## Xenopus tropicalis pafah1b3 Platelet-activating factor acetylhydrolase 1b catalytic subunit 3 [Q6DIU3]

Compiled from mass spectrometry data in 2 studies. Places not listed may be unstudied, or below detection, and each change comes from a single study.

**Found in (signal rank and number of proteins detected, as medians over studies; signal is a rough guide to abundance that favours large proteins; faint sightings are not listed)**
• toe tip	rank 1100 of 2300 (1 study)
• back skin	rank 1200 of 2100 (1 study)
• toe tip with claw	rank 1300 of 2100 (1 study)
• embryo	rank 1300 of 1900 (1 study)